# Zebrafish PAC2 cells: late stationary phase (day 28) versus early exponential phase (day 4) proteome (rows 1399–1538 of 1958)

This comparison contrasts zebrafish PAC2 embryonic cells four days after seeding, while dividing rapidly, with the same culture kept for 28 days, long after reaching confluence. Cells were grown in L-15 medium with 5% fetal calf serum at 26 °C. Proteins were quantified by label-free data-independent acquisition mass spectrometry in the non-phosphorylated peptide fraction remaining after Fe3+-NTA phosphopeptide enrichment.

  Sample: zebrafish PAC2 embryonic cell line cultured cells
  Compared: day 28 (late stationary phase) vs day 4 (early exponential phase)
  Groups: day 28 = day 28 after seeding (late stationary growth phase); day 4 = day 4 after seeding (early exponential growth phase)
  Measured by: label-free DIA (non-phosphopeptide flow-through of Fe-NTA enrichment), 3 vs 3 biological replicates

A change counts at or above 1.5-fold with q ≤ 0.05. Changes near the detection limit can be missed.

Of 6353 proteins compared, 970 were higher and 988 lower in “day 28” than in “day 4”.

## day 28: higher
{"gene": "septin9a", "protein": "MLL septin-like fusion", "fold change": "1.7x", "same direction in": "3/3"}
{"gene": "plpp6", "protein": "Polyisoprenoid diphosphate/phosphate phosphohydrolase PLPP6", "fold change": "1.7x", "same direction in": "3/3"}
{"gene": "col8a1b", "protein": "Collagen alpha-1(VIII) chain", "fold change": "1.7x", "same direction in": "3/3"}
{"gene": "psmb12", "protein": "Proteasome subunit beta", "fold change": "1.7x", "same direction in": "3/3"}
{"gene": "vapal", "protein": "Vesicle-associated membrane protein-associated protein A", "fold change": "1.7x", "same direction in": "3/3"}
{"gene": "oxsr1b", "protein": "Serine/threonine-protein kinase OSR1", "fold change": "1.7x", "same direction in": "3/3"}
{"gene": "fuca1.2", "protein": "Alpha-L-fucosidase", "fold change": "1.7x", "same direction in": "3/3"}
{"gene": "dysf", "protein": "Dysferlin", "fold change": "1.7x", "same direction in": "3/3"}
{"gene": "hmgb1a", "protein": "High mobility group box 1a", "fold change": "1.7x", "same direction in": "3/3"}
{"gene": "si:ch211-154o6.3", "protein": "Novel protein", "fold change": "1.7x", "same direction in": "3/3"}
{"gene": "A0A8M1RTL2", "protein": "", "fold change": "1.7x", "same direction in": "3/3"}
{"gene": "prkab2", "protein": "5'-AMP-activated protein kinase subunit beta-2", "fold change": "1.7x", "same direction in": "3/3"}
{"gene": "farp2", "protein": "FERM, ARHGEF and pleckstrin domain-containing protein 2", "fold change": "1.7x", "same direction in": "3/3"}
{"gene": "mcu", "protein": "Calcium uniporter protein, mitochondrial", "fold change": "1.7x", "same direction in": "3/3"}
{"gene": "fuca1.1", "protein": "Alpha-L-fucosidase", "fold change": "1.7x", "same direction in": "3/3"}
{"gene": "A0A8M9PXG7", "protein": "", "fold change": "1.7x", "same direction in": "3/3"}
{"gene": "ro60", "protein": "Zgc:123046", "fold change": "1.7x", "same direction in": "3/3"}
{"gene": "pnpla7b", "protein": "lysophospholipase", "fold change": "1.7x", "same direction in": "3/3"}
{"gene": "tor4a", "protein": "Torsin-4A", "fold change": "1.7x", "same direction in": "3/3"}
{"gene": "prkcea", "protein": "Protein kinase C", "fold change": "1.7x", "same direction in": "3/3"}
{"gene": "clu", "protein": "Clusterin", "fold change": "1.7x", "same direction in": "3/3"}
{"gene": "mpc2b", "protein": "Mitochondrial pyruvate carrier", "fold change": "1.7x", "same direction in": "3/3"}
{"gene": "fyco1a", "protein": "FYVE and coiled-coil domain-containing protein 1", "fold change": "1.7x", "same direction in": "3/3"}
{"gene": "rbm17", "protein": "Splicing factor 45", "fold change": "1.7x", "same direction in": "3/3"}
{"gene": "hsd17b8", "protein": "(3R)-3-hydroxyacyl-CoA dehydrogenase", "fold change": "1.7x", "same direction in": "3/3"}
{"gene": "klf12a", "protein": "Krueppel-like factor 12a", "fold change": "1.7x", "same direction in": "3/3"}
{"gene": "abhd14a", "protein": "Protein ABHD14A", "fold change": "1.7x", "same direction in": "3/3"}
{"gene": "ttc12", "protein": "Tetratricopeptide repeat protein 12 isoform X1", "fold change": "1.7x", "same direction in": "3/3"}
{"gene": "erp44", "protein": "Endoplasmic reticulum protein 44", "fold change": "1.7x", "same direction in": "3/3"}
{"gene": "scp2b", "protein": "Sterol carrier protein 2b", "fold change": "1.7x", "same direction in": "3/3"}
{"gene": "fkbp9", "protein": "peptidylprolyl isomerase", "fold change": "1.7x", "same direction in": "3/3"}
{"gene": "eif2ak2", "protein": "non-specific serine/threonine protein kinase", "fold change": "1.7x", "same direction in": "3/3"}
{"gene": "cdc42ep1a", "protein": "Cdc42 effector protein 1", "fold change": "1.7x", "same direction in": "3/3"}
{"gene": "ctsla", "protein": "Cathepsin La isoform X1", "fold change": "1.7x", "same direction in": "3/3"}
{"gene": "sybl1", "protein": "Vesicle-associated membrane protein 7", "fold change": "1.7x", "same direction in": "3/3"}
{"gene": "fbp1a", "protein": "Fructose-1,6-bisphosphatase 1", "fold change": "1.7x", "same direction in": "3/3"}
{"gene": "otud4", "protein": "OTU domain-containing protein 4", "fold change": "1.7x", "same direction in": "3/3"}
{"gene": "map1lc3b", "protein": "Map1lc3b protein", "fold change": "1.7x", "same direction in": "3/3"}
{"gene": "luzp1", "protein": "Leucine zipper protein 1", "fold change": "1.7x", "same direction in": "3/3"}
{"gene": "bloc1s4", "protein": "Biogenesis of lysosome-related organelles complex 1 subunit 4", "fold change": "1.7x", "same direction in": "3/3"}
{"gene": "plscr3b", "protein": "Phospholipid scramblase", "fold change": "1.7x", "same direction in": "3/3"}
{"gene": "rpl39", "protein": "Large ribosomal subunit protein eL39", "fold change": "1.7x", "same direction in": "3/3"}
{"gene": "msraa", "protein": "Mitochondrial peptide methionine sulfoxide reductase", "fold change": "1.7x", "same direction in": "3/3"}
{"gene": "pef1", "protein": "Peflin", "fold change": "1.7x", "same direction in": "3/3"}
{"gene": "LOC103909810", "protein": "von Willebrand factor A domain-containing protein 5A", "fold change": "1.7x", "same direction in": "3/3"}
{"gene": "dvl2", "protein": "Dishevelled, dsh homolog 2 (Drosophila)", "fold change": "1.7x", "same direction in": "3/3"}
{"gene": "camk2b1", "protein": "calcium/calmodulin-dependent protein kinase", "fold change": "1.7x", "same direction in": "3/3"}
{"gene": "tmx3b", "protein": "protein disulfide-isomerase", "fold change": "1.7x", "same direction in": "3/3"}
{"gene": "sgsh", "protein": "N-sulfoglucosamine sulfohydrolase (sulfamidase)", "fold change": "1.7x", "same direction in": "3/3"}
{"gene": "asah1a", "protein": "Acid ceramidase", "fold change": "1.7x", "same direction in": "3/3"}
{"gene": "ap3m1", "protein": "AP-3 complex subunit mu-1", "fold change": "1.7x", "same direction in": "3/3"}
{"gene": "sdr16c5b", "protein": "Epidermal retinol dehydrogenase 2", "fold change": "1.7x", "same direction in": "3/3"}
{"gene": "agpat2", "protein": "1-acyl-sn-glycerol-3-phosphate acyltransferase", "fold change": "1.7x", "same direction in": "3/3"}
{"gene": "ftr82", "protein": "FinTRIM family, member 82", "fold change": "1.7x", "same direction in": "3/3"}
{"gene": "plxna2", "protein": "Plexin-A2", "fold change": "1.7x", "same direction in": "3/3"}
{"gene": "tollip", "protein": "Toll-interacting protein", "fold change": "1.7x", "same direction in": "3/3"}
{"gene": "dhdh", "protein": "Trans-1,2-dihydrobenzene-1,2-diol dehydrogenase", "fold change": "1.7x", "same direction in": "3/3"}
{"gene": "bcl9", "protein": "B-cell CLL/lymphoma 9 protein isoform X1", "fold change": "1.7x", "same direction in": "3/3"}
{"gene": "dlg3", "protein": "Disks large homolog 3 isoform X16", "fold change": "1.7x", "same direction in": "3/3"}
{"gene": "nenf", "protein": "Nenf protein", "fold change": "1.7x", "same direction in": "3/3"}
{"gene": "lix1l", "protein": "LIX1-like protein isoform X1", "fold change": "1.7x", "same direction in": "3/3"}
{"gene": "lclat1", "protein": "Lysocardiolipin acyltransferase 1", "fold change": "1.7x", "same direction in": "3/3"}
{"gene": "cltca", "protein": "Clathrin heavy chain", "fold change": "1.7x", "same direction in": "3/3"}
{"gene": "A0A8M9PW37", "protein": "", "fold change": "1.7x", "same direction in": "3/3"}
{"gene": "surf4", "protein": "Surfeit locus protein 4", "fold change": "1.7x", "same direction in": "3/3"}
{"gene": "ogal", "protein": "protein O-GlcNAcase", "fold change": "1.7x", "same direction in": "3/3"}
{"gene": "anxa5b", "protein": "Annexin", "fold change": "1.7x", "same direction in": "3/3"}
{"gene": "opcml", "protein": "Opioid-binding protein/cell adhesion molecule isoform X1", "fold change": "1.7x", "same direction in": "3/3"}
{"gene": "coq3", "protein": "Ubiquinone biosynthesis O-methyltransferase, mitochondrial", "fold change": "1.7x", "same direction in": "3/3"}
{"gene": "pygo2", "protein": "Pygopus homolog 2 (Drosophila)", "fold change": "1.7x", "same direction in": "3/3"}

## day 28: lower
{"gene": "dph2", "description": "2-(3-amino-3-carboxypropyl)histidine synthase subunit 2", "fold change": "1.7x", "same direction in": "3/3"}
{"gene": "tpmt.1", "description": "thiopurine S-methyltransferase", "fold change": "1.7x", "same direction in": "3/3"}
{"gene": "dusp11", "description": "RNA/RNP complex-1-interacting phosphatase", "fold change": "1.7x", "same direction in": "3/3"}
{"gene": "cyb5a", "description": "Cytochrome b5", "fold change": "1.7x", "same direction in": "3/3"}
{"gene": "phgdh", "description": "D-3-phosphoglycerate dehydrogenase", "fold change": "1.7x", "same direction in": "3/3"}
{"gene": "wdr75", "description": "WD repeat-containing protein 75", "fold change": "1.7x", "same direction in": "3/3"}
{"gene": "anapc4", "description": "Anaphase-promoting complex subunit 4", "fold change": "1.7x", "same direction in": "3/3"}
{"gene": "btaf1", "description": "TATA-binding protein-associated factor 172", "fold change": "1.7x", "same direction in": "3/3"}
{"gene": "prkg1b", "description": "cGMP-dependent protein kinase", "fold change": "1.7x", "same direction in": "3/3"}
{"gene": "smurf2", "description": "E3 ubiquitin-protein ligase SMURF2", "fold change": "1.7x", "same direction in": "3/3"}
{"gene": "clpxb", "description": "ATP-dependent clpX-like chaperone, mitochondrial", "fold change": "1.7x", "same direction in": "3/3"}
{"gene": "wdr36", "description": "WD repeat domain 36", "fold change": "1.7x", "same direction in": "3/3"}
{"gene": "dnttip2", "description": "Deoxynucleotidyltransferase terminal-interacting protein 2", "fold change": "1.7x", "same direction in": "3/3"}
{"gene": "atad1b", "description": "Outer mitochondrial transmembrane helix translocase", "fold change": "1.7x", "same direction in": "3/3"}
{"gene": "eif4e1c", "description": "Eukaryotic translation initiation factor 4E family member 1c", "fold change": "1.7x", "same direction in": "3/3"}
{"gene": "eif2s1a", "description": "Eukaryotic translation initiation factor 2 subunit 1", "fold change": "1.7x", "same direction in": "3/3"}
{"gene": "marcksl1b", "description": "MARCKS-related protein 1-B", "fold change": "1.7x", "same direction in": "3/3"}
{"gene": "dpysl5a", "description": "Collapsin response mediator protein 5.1", "fold change": "1.7x", "same direction in": "3/3"}
{"gene": "pck2", "description": "phosphoenolpyruvate carboxykinase (GTP)", "fold change": "1.7x", "same direction in": "3/3"}
{"gene": "smfn", "description": "Oligoribonuclease, mitochondrial", "fold change": "1.7x", "same direction in": "3/3"}
{"gene": "larp7", "description": "La-related protein 7", "fold change": "1.7x", "same direction in": "3/3"}
{"gene": "timm17a", "description": "Mitochondrial import inner membrane translocase subunit TIM17", "fold change": "1.7x", "same direction in": "3/3"}
{"gene": "sugt1", "description": "Protein SGT1 homolog", "fold change": "1.7x", "same direction in": "3/3"}
{"gene": "rnmtl1b", "description": "rRNA methyltransferase 3B, mitochondrial", "fold change": "1.7x", "same direction in": "3/3"}
{"gene": "nol10", "description": "Nucleolar protein 10", "fold change": "1.7x", "same direction in": "3/3"}
{"gene": "exosc2", "description": "Exosome complex component RRP4", "fold change": "1.7x", "same direction in": "3/3"}
{"gene": "ENSBTAP00000020817", "description": "", "fold change": "1.7x", "same direction in": "3/3"}
{"gene": "ddx3xa", "description": "RNA helicase", "fold change": "1.7x", "same direction in": "3/3"}
{"gene": "A0A8M9Q3B3", "description": "", "fold change": "1.7x", "same direction in": "3/3"}
{"gene": "pdcl", "description": "Phosducin-like", "fold change": "1.7x", "same direction in": "3/3"}
{"gene": "pank1b", "description": "pantothenate kinase", "fold change": "1.7x", "same direction in": "3/3"}
{"gene": "prpf4", "description": "U4/U6 small nuclear ribonucleoprotein Prp4", "fold change": "1.7x", "same direction in": "3/3"}
{"gene": "cdk11b", "description": "cyclin-dependent kinase", "fold change": "1.7x", "same direction in": "3/3"}
{"gene": "mrpl39", "description": "Large ribosomal subunit protein mL39", "fold change": "1.7x", "same direction in": "3/3"}
{"gene": "rnf40", "description": "E3 ubiquitin protein ligase", "fold change": "1.7x", "same direction in": "3/3"}
{"gene": "tbl3", "description": "Transducin beta-like protein 3", "fold change": "1.7x", "same direction in": "3/3"}
{"gene": "gldc", "description": "glycine dehydrogenase (aminomethyl-transferring)", "fold change": "1.7x", "same direction in": "3/3"}
{"gene": "si:dkey-122a22.2", "description": "Si:dkey-122a22.2", "fold change": "1.7x", "same direction in": "3/3"}
{"gene": "bzw1a", "description": "eIF5-mimic protein 2-A", "fold change": "1.7x", "same direction in": "3/3"}
{"gene": "rpl5a", "description": "Large ribosomal subunit protein uL18", "fold change": "1.7x", "same direction in": "3/3"}
{"gene": "Q66ID3", "description": "", "fold change": "1.7x", "same direction in": "3/3"}
{"gene": "exosc10", "description": "Exosome complex component 10", "fold change": "1.7x", "same direction in": "3/3"}
{"gene": "ctu2", "description": "Cytoplasmic tRNA 2-thiolation protein 2", "fold change": "1.7x", "same direction in": "3/3"}
{"gene": "ruvbl2", "description": "RuvB-like 2", "fold change": "1.7x", "same direction in": "3/3"}
{"gene": "srrm2", "description": "Serine/arginine repetitive matrix protein 2 isoform X1", "fold change": "1.7x", "same direction in": "3/3"}
{"gene": "utp20", "description": "Small subunit processome component 20 homolog", "fold change": "1.7x", "same direction in": "3/3"}
{"gene": "supt4h1", "description": "Transcription elongation factor SPT4", "fold change": "1.7x", "same direction in": "3/3"}
{"gene": "pcid2", "description": "PCI domain-containing protein 2", "fold change": "1.7x", "same direction in": "3/3"}
{"gene": "A0A8M6YZ65", "description": "", "fold change": "1.7x", "same direction in": "3/3"}
{"gene": "srd5a1", "description": "3-oxo-5-alpha-steroid 4-dehydrogenase", "fold change": "1.7x", "same direction in": "3/3"}
{"gene": "lpcat1", "description": "Lysophosphatidylcholine acyltransferase 1", "fold change": "1.7x", "same direction in": "3/3"}
{"gene": "rrp8", "description": "Ribosomal RNA-processing protein 8", "fold change": "1.7x", "same direction in": "3/3"}
{"gene": "dlc1", "description": "Rho GTPase-activating protein 7", "fold change": "1.7x", "same direction in": "3/3"}
{"gene": "clns1a", "description": "Methylosome subunit pICln", "fold change": "1.7x", "same direction in": "3/3"}
{"gene": "dmxl2", "description": "DmX-like protein 2", "fold change": "1.7x", "same direction in": "3/3"}
{"gene": "timm23", "description": "Mitochondrial import inner membrane translocase subunit Tim23", "fold change": "1.7x", "same direction in": "3/3"}
{"gene": "utp15", "description": "U3 small nucleolar RNA-associated protein 15 homolog", "fold change": "1.7x", "same direction in": "3/3"}
{"gene": "usp11", "description": "Ubiquitin carboxyl-terminal hydrolase", "fold change": "1.7x", "same direction in": "3/3"}
{"gene": "srprb", "description": "Signal recognition particle receptor subunit beta", "fold change": "1.7x", "same direction in": "3/3"}
{"gene": "atpaf1", "description": "ATP synthase mitochondrial F1 complex assembly factor 1", "fold change": "1.7x", "same direction in": "3/3"}
{"gene": "smarca4a", "description": "Brahma protein-like protein 1", "fold change": "1.7x", "same direction in": "3/3"}
{"gene": "gtf2e1", "description": "General transcription factor IIE subunit 1", "fold change": "1.7x", "same direction in": "3/3"}
{"gene": "ppp5c", "description": "Serine/threonine-protein phosphatase", "fold change": "1.7x", "same direction in": "3/3"}
{"gene": "pfkpa", "description": "ATP-dependent 6-phosphofructokinase", "fold change": "1.7x", "same direction in": "3/3"}
{"gene": "dap3", "description": "Small ribosomal subunit protein mS29", "fold change": "1.7x", "same direction in": "3/3"}
{"gene": "nrd1b", "description": "Nardilysin b (N-arginine dibasic convertase)", "fold change": "1.7x", "same direction in": "3/3"}
{"gene": "A0A8M9PDT5", "description": "", "fold change": "1.7x", "same direction in": "3/3"}
{"gene": "xpo1a", "description": "Exportin-1", "fold change": "1.7x", "same direction in": "3/3"}
{"gene": "samd4a", "description": "Protein Smaug homolog 1", "fold change": "1.7x", "same direction in": "3/3"}
{"gene": "tia1", "description": "Cytotoxic granule associated RNA binding protein TIA1", "fold change": "1.7x", "same direction in": "3/3"}